TG 16:0_42:6

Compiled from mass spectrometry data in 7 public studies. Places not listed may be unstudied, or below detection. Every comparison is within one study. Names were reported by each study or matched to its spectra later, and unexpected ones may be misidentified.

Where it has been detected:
  blood plasma (Homo sapiens)  2 studies
  liver (Mus musculus)  2 studies
  MCF-7 cells (Homo sapiens)  1 study
  T-47D cells (Homo sapiens)  1 study
  A549 cells (Homo sapiens)  1 study
  liver tumor (Mus musculus)  1 study

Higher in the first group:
  bone marrow-derived macrophages from male C57BL/6J mice | TLR2 ligand (48 h) vs no ligand, both preloaded with acetylated LDL | 1.7x (n=4)
  bone marrow-derived macrophages from male C57BL/6J mice | TLR3 ligand (48 h) vs no ligand, both preloaded with acetylated LDL | 4.6x (n=4)
  bone marrow-derived macrophages from male C57BL/6J mice | TLR4 ligand (48 h) vs no ligand, both preloaded with acetylated LDL | 3.4x (n=4)
  bone marrow-derived macrophages from male C57BL/6J mice | TLR7 ligand (48 h) vs no ligand, both preloaded with acetylated LDL | 4.4x (n=4)
  bone marrow-derived macrophages from male C57BL/6J mice | TLR9 ligand (48 h) vs no ligand, both preloaded with acetylated LDL | 1.7x (n=4)
  bone marrow-derived macrophages differentiated in culture from C57BL/6J mice | TLR9 ligand (24 h) vs untreated | quantified only in TLR9 24 h (n=4)
  liver of adult male C57BL/6N mice | high fat diet vs control diet, both PBS injected | 8.2x (n=4)
  liver of adult male mice | chronic 10% CCl4 vs olive oil control | 1.9x (n=6)
  human MCF-7 breast cancer cells | giredestrant (1 nM, 7 days) vs DMSO | 1.7x (n=4)
  human MCF-7 breast cancer cells | palbociclib (200 nM, 7 days) vs DMSO | 2.6x (n=4)
  human MCF-7 breast cancer cells | giredestrant plus palbociclib (7 days) vs DMSO | 4.8x (n=4)

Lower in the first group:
  human T-47D breast cancer cells | giredestrant plus palbociclib (7 days) vs DMSO | 2.1x (n=4)